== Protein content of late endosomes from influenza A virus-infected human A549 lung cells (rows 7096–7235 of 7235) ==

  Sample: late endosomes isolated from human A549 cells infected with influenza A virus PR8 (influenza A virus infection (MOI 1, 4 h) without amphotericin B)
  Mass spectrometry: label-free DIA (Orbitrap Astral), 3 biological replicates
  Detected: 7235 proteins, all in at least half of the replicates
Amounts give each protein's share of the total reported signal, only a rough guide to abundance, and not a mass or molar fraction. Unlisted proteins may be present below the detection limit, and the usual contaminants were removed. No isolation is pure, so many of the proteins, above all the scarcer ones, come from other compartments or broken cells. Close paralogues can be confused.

7096. KATNB1, Katanin p80 WD40 repeat-containing subunit B1 [Q9BVA0]  1.5 ppm, seen in 2 of 3, annotated in: cytoplasm and cytoskeleton
7097. MTCL3, Microtubule cross-linking factor 3 [Q5TF21]  1.5 ppm, annotated in: membrane
7098. TUBGCP6, Gamma-tubulin complex component 6 [Q96RT7]  1.5 ppm, seen in 2 of 3, annotated in: cytoplasm and cytoskeleton
7099. IFRD1, Interferon-related developmental regulator 1 [O00458]  1.5 ppm, seen in 2 of 3
7100. INTS3, Integrator complex subunit 3 [Q68E01]  1.4 ppm, seen in 2 of 3, annotated in: nucleus and cytoplasm
7101. MIS18BP1, Mis18-binding protein 1 [Q6P0N0]  1.4 ppm, seen in 2 of 3, annotated in: nucleus and chromosome
7102. MTARC1, Mitochondrial amidoxime-reducing component 1 [Q5VT66]  1.4 ppm, annotated in: mitochondrion and membrane
7103. KDM1B, Lysine-specific histone demethylase 2 [Q8NB78]  1.4 ppm, annotated in: nucleus and chromosome
7104. FBXL4, F-box/LRR-repeat protein 4 [Q9UKA2]  1.4 ppm, annotated in: cytoplasm and nucleus
7105. ZNF768, Zinc finger protein 768 [Q9H5H4]  1.4 ppm, seen in 2 of 3, annotated in: nucleus and chromosome
7106. ZCCHC14, Zinc finger CCHC domain-containing protein 14 [Q8WYQ9]  1.4 ppm, seen in 2 of 3
7107. AREG, Amphiregulin [P15514]  1.4 ppm, annotated in: membrane
7108. EPHB3, Ephrin type-B receptor 3 [P54753]  1.4 ppm, seen in 2 of 3, annotated in: cell membrane and cell projection
7109. CDR2, Cerebellar degeneration-related protein 2 [Q01850]  1.4 ppm, seen in 2 of 3
7110. SRRM1, Serine/arginine repetitive matrix protein 1 [Q8IYB3]  1.4 ppm, seen in 2 of 3, annotated in: nucleus
7111. POPDC3, Popeye domain-containing protein 3 [Q9HBV1]  1.4 ppm, seen in 2 of 3, annotated in: membrane
7112. SEPHS1, Selenide, water dikinase 1 [P49903]  1.4 ppm, seen in 2 of 3, annotated in: cell membrane and nucleus
7113. SOWAHD, Ankyrin repeat domain-containing protein SOWAHD [A6NJG2]  1.4 ppm, seen in 2 of 3
7114. CHST7, Carbohydrate sulfotransferase 7 [Q9NS84]  1.4 ppm, seen in 2 of 3, annotated in: Golgi
7115. NT5C3B, 7-methylguanosine phosphate-specific 5'-nucleotidase [Q969T7]  1.4 ppm, seen in 2 of 3, annotated in: cytoplasm
7116. SREK1, Splicing regulatory glutamine/lysine-rich protein 1 [Q8WXA9]  1.4 ppm, seen in 2 of 3, annotated in: nucleus
7117. GCNT2, N-acetyllactosaminide beta-1,6-N-acetylglucosaminyl-transferase [Q8N0V5]  1.4 ppm, seen in 2 of 3, annotated in: Golgi
7118. PPP2R3A, Serine/threonine-protein phosphatase 2A regulatory subunit B'' subunit alpha [Q06190]  1.4 ppm, seen in 2 of 3
7119. DENND6A, Protein DENND6A [Q8IWF6]  1.4 ppm, annotated in: recycling endosome and cytoplasm
7120. FUNDC1, FUN14 domain-containing protein 1 [Q8IVP5]  1.4 ppm, seen in 2 of 3, annotated in: mitochondrion
7121. FSAF1, 40S small subunit processome assembly factor 1 [Q8NDD1]  1.4 ppm, seen in 2 of 3, annotated in: chromosome and nucleus
7122. HDAC4, Histone deacetylase 4 [P56524]  1.3 ppm, seen in 2 of 3, annotated in: nucleus and cytoplasm
7123. SLC35B3, Adenosine 3'-phospho 5'-phosphosulfate transporter 2 [Q9H1N7]  1.3 ppm, seen in 2 of 3, annotated in: Golgi
7124. CMTM4, CKLF-like MARVEL transmembrane domain-containing protein 4 [Q8IZR5]  1.3 ppm, seen in 2 of 3, annotated in: membrane
7125. ITGA7, Integrin alpha-7 [Q13683]  1.3 ppm, seen in 2 of 3, annotated in: membrane
7126. ZNF830, Zinc finger protein 830 [Q96NB3]  1.3 ppm, seen in 2 of 3, annotated in: nucleus and chromosome
7127. CTSG, Cathepsin G [P08311]  1.3 ppm, seen in 2 of 3, annotated in: cell membrane and cytoplasmic granule
7128. VWA1, von Willebrand factor A domain-containing protein 1 [Q6PCB0]  1.3 ppm, annotated in: secreted and extracellular space
7129. PEAR1, Platelet endothelial aggregation receptor 1 [Q5VY43]  1.3 ppm, seen in 2 of 3, annotated in: cell membrane and cell projection
7130. CCDC97, Coiled-coil domain-containing protein 97 [Q96F63]  1.3 ppm, seen in 2 of 3, annotated in: nucleus
7131. CINP, Cyclin-dependent kinase 2-interacting protein [Q9BW66]  1.3 ppm, seen in 2 of 3, annotated in: nucleus
7132. PHAX, Phosphorylated adapter RNA export protein [Q9H814]  1.3 ppm, seen in 2 of 3, annotated in: nucleus and nucleoplasm
7133. WDR89, WD repeat-containing protein 89 [Q96FK6]  1.3 ppm, seen in 2 of 3
7134. LRRC4B, Leucine-rich repeat-containing protein 4B [Q9NT99]  1.3 ppm, annotated in: membrane and presynaptic cell membrane
7135. NPRL3, GATOR1 complex protein NPRL3 [Q12980]  1.3 ppm, seen in 2 of 3, annotated in: lysosome
7136. TAB2, TGF-beta-activated kinase 1 and MAP3K7-binding protein 2 [Q9NYJ8]  1.3 ppm, annotated in: membrane and endosome membrane
7137. SCD5, Stearoyl-CoA desaturase 5 [Q86SK9]  1.2 ppm, annotated in: endoplasmic reticulum
7138. PLCL2, Inactive phospholipase C-like protein 2 [Q9UPR0]  1.2 ppm, seen in 2 of 3, annotated in: cytoplasm
7139. SNPH, Syntaphilin [O15079]  1.2 ppm, seen in 2 of 3, annotated in: membrane and synapse
7140. CUL9, Cullin-9 [Q8IWT3]  1.2 ppm, seen in 2 of 3, annotated in: cytoplasm
7141. CCDC9B, Coiled-coil domain-containing protein 9B [Q6ZUT6]  1.2 ppm
7142. RBBP8, DNA endonuclease RBBP8 [Q99708]  1.2 ppm, seen in 2 of 3, annotated in: nucleus and chromosome
7143. GPC2, Glypican-2 [Q8N158]  1.2 ppm, seen in 2 of 3, annotated in: cell membrane and secreted
7144. ACSL5, Long-chain-fatty-acid--CoA ligase 5 [Q9ULC5]  1.2 ppm, seen in 2 of 3, annotated in: mitochondrion and endoplasmic reticulum
7145. SMYD2, N-lysine methyltransferase SMYD2 [Q9NRG4]  1.2 ppm, seen in 2 of 3, annotated in: cytoplasm and cytosol
7146. HAUS1, HAUS augmin-like complex subunit 1 [Q96CS2]  1.2 ppm, seen in 2 of 3, annotated in: cytoplasm and cytoskeleton
7147. NUDT12, NAD-capped RNA hydrolase NUDT12 [Q9BQG2]  1.2 ppm, seen in 2 of 3, annotated in: cytoplasm and peroxisome
7148. ATM, Serine-protein kinase ATM [Q13315]  1.2 ppm, seen in 2 of 3, annotated in: nucleus and cytoplasmic vesicle
7149. JADE1, Protein Jade-1 [Q6IE81]  1.2 ppm, annotated in: nucleus and chromosome
7150. FAM120C, Constitutive coactivator of PPAR-gamma-like protein 2 [Q9NX05]  1.2 ppm, seen in 2 of 3
7151. GRAMD2B, GRAM domain-containing protein 2B [Q96HH9]  1.2 ppm, seen in 2 of 3
7152. NCOA2, Nuclear receptor coactivator 2 [Q15596]  1.2 ppm, seen in 2 of 3, annotated in: nucleus
7153. GNG4, Guanine nucleotide-binding protein G(I)/G(S)/G(O) subunit gamma-4 [P50150]  1.2 ppm, annotated in: cell membrane
7154. CDH17, Cadherin-17 [Q12864]  1.2 ppm, seen in 2 of 3, annotated in: cell membrane
7155. TCP11L2, T-complex protein 11-like protein 2 [Q8N4U5]  1.2 ppm, seen in 2 of 3, annotated in: cytoplasm and cytoskeleton
7156. DMAC2, Distal membrane-arm assembly complex protein 2 [Q9NW81]  1.2 ppm, seen in 2 of 3, annotated in: mitochondrion
7157. B7Z7F2, Alpha-1,3-mannosyl-glycoprotein 2-beta-N-acetylglucosaminyltransferase  1.1 ppm, seen in 2 of 3
7158. ASPHD2, Aspartate beta-hydroxylase domain-containing protein 2 [Q6ICH7]  1.1 ppm, seen in 2 of 3, annotated in: membrane
7159. CAMKK1, Calcium/calmodulin-dependent protein kinase kinase 1 [Q8N5S9]  1.1 ppm, seen in 2 of 3, annotated in: cytoplasm and nucleus
7160. C6orf132, Uncharacterized protein C6orf132 [Q5T0Z8]  1.1 ppm
7161. NKIRAS1, NF-kappa-B inhibitor-interacting Ras-like protein 1 [Q9NYS0]  1.1 ppm, seen in 2 of 3, annotated in: cytoplasm
7162. TTC39B, Tetratricopeptide repeat protein 39B [Q5VTQ0]  1.1 ppm, seen in 2 of 3
7163. C3orf38, Uncharacterized protein C3orf38 [Q5JPI3]  1.1 ppm, seen in 2 of 3
7164. NSA2, Ribosome biogenesis protein NSA2 homolog [O95478]  1.1 ppm, seen in 2 of 3, annotated in: nucleus and nucleolus
7165. HDAC3, Histone deacetylase 3 [O15379]  1.1 ppm, seen in 2 of 3, annotated in: nucleus and chromosome
7166. NTAQ1, Protein N-terminal glutamine amidohydrolase [Q96HA8]  1.1 ppm, seen in 2 of 3, annotated in: cytoplasm and cytosol
7167. IQCE, IQ domain-containing protein E [Q6IPM2]  1.1 ppm, seen in 2 of 3, annotated in: cell projection and cilium membrane
7168. BARGIN, Bargin [Q6ZT62]  1.1 ppm, seen in 2 of 3, annotated in: cell membrane and cytoplasm
7169. EPHX4, Epoxide hydrolase 4 [Q8IUS5]  1.1 ppm, seen in 2 of 3, annotated in: membrane
7170. ARMC9, LisH domain-containing protein ARMC9 [Q7Z3E5]  1.1 ppm, seen in 2 of 3, annotated in: cytoplasm and cytoskeleton
7171. PIGQ, Phosphatidylinositol N-acetylglucosaminyltransferase subunit Q [Q9BRB3]  1.1 ppm, seen in 2 of 3, annotated in: membrane
7172. ARHGEF37, Rho guanine nucleotide exchange factor 37 [A1IGU5]  1.1 ppm, seen in 2 of 3
7173. PJA2, E3 ubiquitin-protein ligase Praja-2 [O43164]  1.1 ppm, annotated in: cytoplasm and cell membrane
7174. AMER1, APC membrane recruitment protein 1 [Q5JTC6]  1.1 ppm, seen in 2 of 3, annotated in: cytoplasm and cell membrane
7175. BCAS4, Breast carcinoma-amplified sequence 4 [Q8TDM0]  1.1 ppm, seen in 2 of 3, annotated in: cytoplasm
7176. BUD13, BUD13 homolog [Q9BRD0]  1.1 ppm, seen in 2 of 3, annotated in: nucleus
7177. COQ6, Ubiquinone biosynthesis monooxygenase COQ6, mitochondrial [Q9Y2Z9]  1.1 ppm, seen in 2 of 3, annotated in: mitochondrion and Golgi
7178. ABLIM3, Actin-binding LIM protein 3 [O94929]  1.1 ppm, seen in 2 of 3, annotated in: cytoplasm
7179. BCL9, B-cell CLL/lymphoma 9 protein [O00512]  1 ppm, seen in 2 of 3, annotated in: nucleus
7180. ADAMTS9, A disintegrin and metalloproteinase with thrombospondin motifs 9 [Q9P2N4]  1 ppm, seen in 2 of 3, annotated in: secreted and extracellular space
7181. BNIP3L, BCL2/adenovirus E1B 19 kDa protein-interacting protein 3-like [O60238]  1 ppm, seen in 2 of 3, annotated in: nucleus and endoplasmic reticulum
7182. RCBTB1, RCC1 and BTB domain-containing protein 1 [Q8NDN9]  1 ppm, seen in 2 of 3, annotated in: nucleus
7183. FHOD3, FH1/FH2 domain-containing protein 3 [Q2V2M9]  1 ppm, annotated in: cytoplasm and cytoskeleton
7184. NDNF, Protein NDNF [Q8TB73]  1 ppm, seen in 2 of 3, annotated in: secreted
7185. MUS81, Structure-specific endonuclease subunit MUS81 [Q96NY9]  1 ppm, seen in 2 of 3, annotated in: nucleus and nucleolus
7186. CCNT1, Cyclin-T1 [O60563]  1 ppm, seen in 2 of 3, annotated in: nucleus
7187. SLC35D2, Nucleotide sugar transporter SLC35D2 [Q76EJ3]  0.98 ppm, annotated in: Golgi
7188. SPIRE1, Protein spire homolog 1 [Q08AE8]  0.96 ppm, seen in 2 of 3, annotated in: cytoplasm and cytoskeleton
7189. RAD51C, DNA repair protein RAD51 homolog 3 [O43502]  0.96 ppm, seen in 2 of 3, annotated in: nucleus and cytoplasm
7190. ARHGAP11A, Rho GTPase-activating protein 11A [Q6P4F7]  0.94 ppm, seen in 2 of 3, annotated in: nucleus
7191. NOCT, Nocturnin [Q9UK39]  0.94 ppm, seen in 2 of 3, annotated in: cytoplasm and nucleus
7192. CES2, Cocaine esterase [O00748]  0.94 ppm, seen in 2 of 3, annotated in: endoplasmic reticulum
7193. DBR1, Lariat debranching enzyme [Q9UK59]  0.94 ppm, annotated in: nucleus
7194. HEMK2, Methyltransferase HEMK2 [Q9Y5N5]  0.93 ppm, seen in 2 of 3, annotated in: nucleus
7195. SGK3, Serine/threonine-protein kinase Sgk3 [Q96BR1]  0.93 ppm, seen in 2 of 3, annotated in: cytoplasmic vesicle and early endosome
7196. GTF2E1, General transcription factor IIE subunit 1 [P29083]  0.93 ppm, seen in 2 of 3, annotated in: nucleus
7197. LIPG, Endothelial lipase [Q9Y5X9]  0.92 ppm, seen in 2 of 3, annotated in: secreted
7198. GTF2H3, General transcription factor IIH subunit 3 [Q13889]  0.92 ppm, annotated in: nucleus
7199. MED13, Mediator of RNA polymerase II transcription subunit 13 [Q9UHV7]  0.89 ppm, seen in 2 of 3, annotated in: nucleus
7200. TRMU, Mitochondrial tRNA-specific 2-thiouridylase 1 [O75648]  0.89 ppm, seen in 2 of 3, annotated in: mitochondrion
7201. CEP78, Centrosomal protein of 78 kDa [Q5JTW2]  0.89 ppm, seen in 2 of 3, annotated in: cytoplasm and cytoskeleton
7202. ARHGAP42, Rho GTPase-activating protein 42 [A6NI28]  0.88 ppm, seen in 2 of 3
7203. FAM117B, Protein FAM117B [Q6P1L5]  0.88 ppm
7204. USP28, Ubiquitin carboxyl-terminal hydrolase 28 [Q96RU2]  0.87 ppm, seen in 2 of 3, annotated in: nucleus and nucleoplasm
7205. CDKL5, Cyclin-dependent kinase-like 5 [O76039]  0.86 ppm, seen in 2 of 3, annotated in: nucleus and cytoplasm
7206. OSBPL6, Oxysterol-binding protein-related protein 6 [Q9BZF3]  0.82 ppm, seen in 2 of 3, annotated in: cytoplasm and cytosol
7207. KLF10, Krueppel-like factor 10 [Q13118]  0.8 ppm, seen in 2 of 3, annotated in: nucleus
7208. SNAP91, Clathrin coat assembly protein AP180 [O60641]  0.78 ppm, seen in 2 of 3, annotated in: cell membrane and membrane
7209. PRTG, Protogenin [Q2VWP7]  0.77 ppm, seen in 2 of 3, annotated in: membrane
7210. CFAP97, Cilia- and flagella-associated protein 97 [Q9P2B7]  0.76 ppm, seen in 2 of 3
7211. TRIM24, Transcription intermediary factor 1-alpha [O15164]  0.76 ppm, seen in 2 of 3, annotated in: nucleus and cytoplasm
7212. MGAT4A, Alpha-1,3-mannosyl-glycoprotein 4-beta-N-acetylglucosaminyltransferase A [Q9UM21]  0.75 ppm, seen in 2 of 3, annotated in: Golgi and secreted
7213. INIP, SOSS complex subunit C [Q9NRY2]  0.75 ppm, seen in 2 of 3, annotated in: nucleus
7214. GLI2, Zinc finger protein GLI2 [P10070]  0.74 ppm, seen in 2 of 3, annotated in: nucleus and cytoplasm
7215. BUB1B, Mitotic checkpoint serine/threonine-protein kinase BUB1 beta [O60566]  0.72 ppm, seen in 2 of 3, annotated in: cytoplasm and nucleus
7216. MCCC1, Methylcrotonoyl-CoA carboxylase subunit alpha, mitochondrial [Q96RQ3]  0.71 ppm, seen in 2 of 3, annotated in: mitochondrion
7217. CASC3, Protein CASC3 [O15234]  0.7 ppm, seen in 2 of 3, annotated in: cytoplasm and perinuclear region
7218. PRRG4, Transmembrane gamma-carboxyglutamic acid protein 4 [Q9BZD6]  0.69 ppm, seen in 2 of 3, annotated in: endoplasmic reticulum and cell membrane
7219. CTDP1, RNA polymerase II subunit A C-terminal domain phosphatase [Q9Y5B0]  0.69 ppm, seen in 2 of 3, annotated in: nucleus and cytoplasm
7220. ZNF702P, Putative zinc finger protein 702 [Q9H963]  0.68 ppm, seen in 2 of 3, annotated in: nucleus
7221. QRICH1, Transcriptional regulator QRICH1 [Q2TAL8]  0.67 ppm, seen in 2 of 3, annotated in: nucleus and cytoplasm
7222. MTFR1, Mitochondrial fission regulator 1 [Q15390]  0.67 ppm, seen in 2 of 3, annotated in: mitochondrion
7223. SLC4A8, Electroneutral sodium bicarbonate exchanger 1 [Q2Y0W8]  0.66 ppm, seen in 2 of 3, annotated in: apical cell membrane and basolateral cell membrane
7224. TSC22D2, TSC22 domain family protein 2 [O75157]  0.65 ppm, seen in 2 of 3
7225. PMS1, PMS1 protein homolog 1 [P54277]  0.61 ppm, seen in 2 of 3, annotated in: nucleus
7226. R3HDM1, R3H domain-containing protein 1 [Q15032]  0.6 ppm, seen in 2 of 3
7227. TTL, Tubulin--tyrosine ligase [Q8NG68]  0.59 ppm, seen in 2 of 3
7228. DSN1, Kinetochore-associated protein DSN1 homolog [Q9H410]  0.59 ppm, seen in 2 of 3, annotated in: nucleus and chromosome
7229. HOMER2, Homer protein homolog 2 [Q9NSB8]  0.59 ppm, seen in 2 of 3, annotated in: cytoplasm and cell membrane
7230. MRPS35, Small ribosomal subunit protein mS35 [P82673]  0.56 ppm, seen in 2 of 3, annotated in: mitochondrion
7231. CD22, B-cell receptor CD22 [P20273]  0.52 ppm, seen in 2 of 3, annotated in: cell membrane
7232. MAP3K9, Mitogen-activated protein kinase kinase kinase 9 [P80192]  0.51 ppm, seen in 2 of 3
7233. LRRC14, Leucine-rich repeat-containing protein 14 [Q15048]  0.47 ppm, seen in 2 of 3, annotated in: cytoplasm
7234. GPN1, GPN-loop GTPase 1 [Q9HCN4]  0.44 ppm, seen in 2 of 3, annotated in: cytoplasm and nucleus
7235. TOPBP1, DNA topoisomerase 2-binding protein 1 [Q92547]  0.42 ppm, seen in 2 of 3, annotated in: nucleus and chromosome